UPF0173 metal-dependent hydrolase YtkL (ytkL) in Bacillus subtilis

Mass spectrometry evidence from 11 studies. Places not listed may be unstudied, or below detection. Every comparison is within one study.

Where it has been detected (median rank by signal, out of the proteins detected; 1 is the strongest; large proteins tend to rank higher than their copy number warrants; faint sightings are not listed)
spores  rank 130 of 1300 (1 study)
spores and germinating cells  rank 210 of 1500 (1 study)
pellicle biofilm  rank 290 of 2500 (1 study)
cultured cells  rank 490 of 1700 (7 studies, 180 to 1400)

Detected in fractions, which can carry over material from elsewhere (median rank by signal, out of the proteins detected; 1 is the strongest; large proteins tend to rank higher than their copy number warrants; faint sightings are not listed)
cultured cells, culture medium  rank 220 of 1300 (1 study)
cultured cells, soluble fraction  rank 270 of 1700 (1 study)

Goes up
Bacillus subtilis PY79 wild-type cells; 3% ethanol (60 min) vs untreated: 8x (n=3)
Bacillus subtilis PY79 cells with clean deletion of rsbRA-rsbS and all other stressosome components; 3% ethanol (60 min) vs untreated, in stressosome deletion strain: 7.4x (n=3)
Bacillus subtilis PY79 cells with stop codons in rsbRA and rsbS and deletion of other stressosome components; 3% ethanol (60 min) vs untreated, in rsbRA/rsbS stop-codon strain: 8.4x (n=3)
pellicle biofilm of Bacillus subtilis NCIB 3610; 20 h vs 8 h of biofilm growth: 1.6x (n=3)
pellicle biofilm of Bacillus subtilis NCIB 3610; 32 h vs 8 h of biofilm growth: 2.2x (n=3)